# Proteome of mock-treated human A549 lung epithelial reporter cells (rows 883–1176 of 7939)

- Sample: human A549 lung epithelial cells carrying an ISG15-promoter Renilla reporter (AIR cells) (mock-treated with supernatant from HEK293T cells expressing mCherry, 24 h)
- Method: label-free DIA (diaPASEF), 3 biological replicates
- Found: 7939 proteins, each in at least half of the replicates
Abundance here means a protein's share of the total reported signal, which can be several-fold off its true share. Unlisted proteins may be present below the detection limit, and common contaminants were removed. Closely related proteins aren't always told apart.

| Rank | Gene | Abundance (ppm) |
| --- | --- | --- |
| 883 | SDHA | 200 |
| 884 | NME4 | 200 |
| 885 | USP10 | 200 |
| 886 | RHOG | 200 |
| 887 | BAG2 | 200 |
| 888 | COX7A2 | 200 |
| 889 | HSPH1 | 200 |
| 890 | ACADVL | 200 |
| 891 | PSIP1 | 200 |
| 892 | KHSRP | 200 |
| 893 | MTPN | 200 |
| 894 | GIGYF2 | 200 |
| 895 | SPR | 200 |
| 896 | GPAA1 | 200 |
| 897 | ENY2 | 200 |
| 898 | SLC1A4 | 200 |
| 899 | ADSS2 | 200 |
| 900 | PYGL | 200 |
| 901 | LARS1 | 200 |
| 902 | EBNA1BP2 | 200 |
| 903 | UMPS | 200 |
| 904 | DARS1 | 200 |
| 905 | XPO1 | 200 |
| 906 | NRCAM | 200 |
| 907 | DLD | 200 |
| 908 | LACTB2 | 200 |
| 909 | NOP58 | 200 |
| 910 | HEXA | 200 |
| 911 | GDI2 | 200 |
| 912 | SF3A1 | 200 |
| 913 | TMCO1 | 200 |
| 914 | METTL1 | 200 |
| 915 | HIBADH | 200 |
| 916 | UNC119B | 200 |
| 917 | NSFL1C | 200 |
| 918 | HTATSF1 | 200 |
| 919 | ME2 | 200 |
| 920 | CSNK2A2 | 200 |
| 921 | SSB | 200 |
| 922 | PPP2R1A | 200 |
| 923 | SLC22A3 | 200 |
| 924 | NUBP1 | 200 |
| 925 | C8orf33 | 200 |
| 926 | PAK4 | 200 |
| 927 | RHOC | 190 |
| 928 | PDCD6 | 190 |
| 929 | GET3 | 190 |
| 930 | AKR1C2 | 190 |
| 931 | ENOPH1 | 190 |
| 932 | CD59 | 190 |
| 933 | TP53I11 | 190 |
| 934 | NPLOC4 | 190 |
| 935 | CPPED1 | 190 |
| 936 | ITGB1 | 190 |
| 937 | CTTN | 190 |
| 938 | H2BC20P | 190 |
| 939 | COPS8 | 190 |
| 940 | RRAS | 190 |
| 941 | SNRPF | 190 |
| 942 | THUMPD3 | 190 |
| 943 | MGAT1 | 190 |
| 944 | PGM1 | 190 |
| 945 | EIF4G2 | 190 |
| 946 | SMS | 190 |
| 947 | MRPS16 | 190 |
| 948 | TSG101 | 190 |
| 949 | AP2A1 | 190 |
| 950 | PPIL3 | 190 |
| 951 | RNMT | 190 |
| 952 | CAMK2D | 190 |
| 953 | HPGD | 190 |
| 954 | TSFM | 190 |
| 955 | EMC2 | 190 |
| 956 | PTK2 | 190 |
| 957 | HSD17B11 | 190 |
| 958 | NDRG1 | 190 |
| 959 | PRPSAP2 | 190 |
| 960 | SPINT2 | 190 |
| 961 | CRIPT | 190 |
| 962 | SMC2 | 190 |
| 963 | CSRP1 | 190 |
| 964 | PPME1 | 190 |
| 965 | UBE2V1 | 190 |
| 966 | AHNAK | 190 |
| 967 | STAT1 | 190 |
| 968 | LONP1 | 190 |
| 969 | B4GALT1 | 190 |
| 970 | SF3B2 | 190 |
| 971 | BZW1 | 190 |
| 972 | SEPHS1 | 190 |
| 973 | CORO1C | 190 |
| 974 | VCL | 190 |
| 975 | NIPSNAP1 | 190 |
| 976 | SNX3 | 190 |
| 977 | FDFT1 | 190 |
| 978 | PPA2 | 190 |
| 979 | LEO1 | 190 |
| 980 | NUDCD2 | 190 |
| 981 | MRPL4 | 190 |
| 982 | RPL13A | 190 |
| 983 | UFM1 | 190 |
| 984 | PSPC1 | 190 |
| 985 | COPS2 | 190 |
| 986 | WDR1 | 190 |
| 987 | MAIP1 | 180 |
| 988 | NOP16 | 180 |
| 989 | MRPL41 | 180 |
| 990 | FTSJ3 | 180 |
| 991 | MYO1C | 180 |
| 992 | SEC14L4 | 180 |
| 993 | CIAPIN1 | 180 |
| 994 | SART3 | 180 |
| 995 | PFKL | 180 |
| 996 | GTF2I | 180 |
| 997 | RAB13 | 180 |
| 998 | CSNK1D | 180 |
| 999 | CNN2 | 180 |
| 1000 | ENO2 | 180 |
| 1001 | FLOT2 | 180 |
| 1002 | PHGDH | 180 |
| 1003 | KHDRBS1 | 180 |
| 1004 | NAT14 | 180 |
| 1005 | CD151 | 180 |
| 1006 | APEX1 | 180 |
| 1007 | MOB1B | 180 |
| 1008 | CYB5R3 | 180 |
| 1009 | DNM1 | 180 |
| 1010 | MPC2 | 180 |
| 1011 | EIF4A1 | 180 |
| 1012 | CBX1 | 180 |
| 1013 | CIRBP | 180 |
| 1014 | EXOSC4 | 180 |
| 1015 | PELP1 | 180 |
| 1016 | EIF4H | 180 |
| 1017 | TPP1 | 180 |
| 1018 | LLPH | 180 |
| 1019 | ACBD5 | 180 |
| 1020 | IPO7 | 180 |
| 1021 | BCAM | 180 |
| 1022 | MYO1B | 180 |
| 1023 | EFL1 | 180 |
| 1024 | PTGR2 | 180 |
| 1025 | WBP2 | 180 |
| 1026 | PHF5A | 180 |
| 1027 | TSN | 180 |
| 1028 | CNPY2 | 180 |
| 1029 | RBMX | 180 |
| 1030 | TMPO | 180 |
| 1031 | ACSL3 | 180 |
| 1032 | SOD2 | 180 |
| 1033 | SAE1 | 180 |
| 1034 | PSMA4 | 180 |
| 1035 | DNAJB1 | 180 |
| 1036 | C9orf78 | 180 |
| 1037 | TSEN15 | 180 |
| 1038 | CAPNS1 | 180 |
| 1039 | COA6 | 180 |
| 1040 | MLEC | 180 |
| 1041 | AIMP1 | 180 |
| 1042 | CLPTM1 | 180 |
| 1043 | ALDH18A1 | 180 |
| 1044 | STK35 | 180 |
| 1045 | ACTR1A | 180 |
| 1046 | IMPA1 | 180 |
| 1047 | PPP1CB | 180 |
| 1048 | RANGAP1 | 180 |
| 1049 | LTA4H | 180 |
| 1050 | RPL11 | 180 |
| 1051 | TNPO1 | 180 |
| 1052 | MRRF | 180 |
| 1053 | VDAC3 | 180 |
| 1054 | HSD17B12 | 180 |
| 1055 | DHRS3 | 180 |
| 1056 | FARSB | 170 |
| 1057 | PIR | 170 |
| 1058 | SRPRB | 170 |
| 1059 | MRPS11 | 170 |
| 1060 | VAPA | 170 |
| 1061 | MTDH | 170 |
| 1062 | PRKAR1A | 170 |
| 1063 | TTC1 | 170 |
| 1064 | TNFRSF10A | 170 |
| 1065 | DIABLO | 170 |
| 1066 | FAF2 | 170 |
| 1067 | HAX1 | 170 |
| 1068 | MRPL58 | 170 |
| 1069 | UQCRH | 170 |
| 1070 | NSF | 170 |
| 1071 | UPF1 | 170 |
| 1072 | PSMD5 | 170 |
| 1073 | RPL21 | 170 |
| 1074 | GALNS | 170 |
| 1075 | ABHD12 | 170 |
| 1076 | LGALS3 | 170 |
| 1077 | ATP6V1E1 | 170 |
| 1078 | LMNB2 | 170 |
| 1079 | PSMD1 | 170 |
| 1080 | IL18 | 170 |
| 1081 | DDX18 | 170 |
| 1082 | RAB8B | 170 |
| 1083 | SYAP1 | 170 |
| 1084 | PACSIN2 | 170 |
| 1085 | FAM50A | 170 |
| 1086 | RCN1 | 170 |
| 1087 | NAA50 | 170 |
| 1088 | MAPRE2 | 170 |
| 1089 | STAT3 | 170 |
| 1090 | NLN | 170 |
| 1091 | PDLIM5 | 170 |
| 1092 | EIF2B1 | 170 |
| 1093 | TBCB | 170 |
| 1094 | COX5A | 170 |
| 1095 | DARS2 | 170 |
| 1096 | NDUFA10 | 170 |
| 1097 | MANF | 170 |
| 1098 | PFDN4 | 170 |
| 1099 | WDR18 | 170 |
| 1100 | GGH | 170 |
| 1101 | RABIF | 170 |
| 1102 | RAB5A | 170 |
| 1103 | MMGT1 | 170 |
| 1104 | S100A16 | 170 |
| 1105 | MATR3 | 170 |
| 1106 | TRIP13 | 170 |
| 1107 | NAXE | 170 |
| 1108 | AHSA1 | 170 |
| 1109 | RPN2 | 170 |
| 1110 | SFXN3 | 170 |
| 1111 | COPS5 | 170 |
| 1112 | STAM2 | 170 |
| 1113 | PDHA1 | 170 |
| 1114 | MOGS | 170 |
| 1115 | MTCH2 | 170 |
| 1116 | HINT2 | 170 |
| 1117 | DECR1 | 170 |
| 1118 | NT5DC1 | 170 |
| 1119 | SIGMAR1 | 170 |
| 1120 | TSKU | 170 |
| 1121 | MRPL49 | 170 |
| 1122 | ITGB5 | 170 |
| 1123 | NARS1 | 170 |
| 1124 | PFDN2 | 170 |
| 1125 | CA8 | 170 |
| 1126 | OLA1 | 170 |
| 1127 | PON2 | 170 |
| 1128 | CAP2 | 170 |
| 1129 | GCLC | 170 |
| 1130 | DCAF7 | 170 |
| 1131 | COPS6 | 170 |
| 1132 | IKBIP | 170 |
| 1133 | SCAMP2 | 170 |
| 1134 | SCFD1 | 170 |
| 1135 | Y-FGCZCont00319 | 170 |
| 1136 | SHMT2 | 170 |
| 1137 | HLA-B | 170 |
| 1138 | EXOSC8 | 170 |
| 1139 | TOLLIP | 160 |
| 1140 | FKBP9 | 160 |
| 1141 | GFPT1 | 160 |
| 1142 | UBE2V2 | 160 |
| 1143 | NOC2L | 160 |
| 1144 | CAPN2 | 160 |
| 1145 | SORD | 160 |
| 1146 | NDUFA9 | 160 |
| 1147 | GALE | 160 |
| 1148 | NELFCD | 160 |
| 1149 | LSM14B | 160 |
| 1150 | UCHL5 | 160 |
| 1151 | EEF1A1 | 160 |
| 1152 | NRBP1 | 160 |
| 1153 | RAB5B | 160 |
| 1154 | PPID | 160 |
| 1155 | SMARCA5 | 160 |
| 1156 | FKBP4 | 160 |
| 1157 | RPRD1B | 160 |
| 1158 | POLDIP2 | 160 |
| 1159 | IWS1 | 160 |
| 1160 | HADH | 160 |
| 1161 | ZNF207 | 160 |
| 1162 | RCC2 | 160 |
| 1163 | HDLBP | 160 |
| 1164 | NDUFV1 | 160 |
| 1165 | SEC22B | 160 |
| 1166 | ME1 | 160 |
| 1167 | GFUS | 160 |
| 1168 | PYCR3 | 160 |
| 1169 | WDR5 | 160 |
| 1170 | EFHD2 | 160 |
| 1171 | CUTC | 160 |
| 1172 | NUFIP2 | 160 |
| 1173 | ACOT8 | 160 |
| 1174 | GPRC5C | 160 |
| 1175 | ISOC1 | 160 |
| 1176 | YARS1 | 160 |